Title: Drosophila melanogaster Setd3 – Actin-histidine N-methyltransferase

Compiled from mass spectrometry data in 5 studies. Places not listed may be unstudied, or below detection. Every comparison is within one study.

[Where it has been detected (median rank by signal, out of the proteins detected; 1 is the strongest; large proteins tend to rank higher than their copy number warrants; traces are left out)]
* prepupa: #1500 of 6900 (1 study)
* S2R+ cells: #1500 of 4200 (1 study)
* larva: #2400 of 5000 (1 study)

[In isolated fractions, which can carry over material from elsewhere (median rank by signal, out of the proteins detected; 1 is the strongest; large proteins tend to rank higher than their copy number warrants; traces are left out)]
* L2-4 cells, chromatin: #820 of 3400 (1 study)
* L2-4 cells, soluble nuclear extract: #970 of 3800 (1 study)

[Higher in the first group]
* dissected guts of adult female Drosophila melanogaster; P. entomophila infection (16 h) vs uninfected: 1.9-fold (n=5)

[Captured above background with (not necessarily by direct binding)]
* oligo-dT polyA+ RNA pull-downs from Drosophila S2 cells; formaldehyde crosslinked vs non-crosslinked: 4.9-fold (n=3)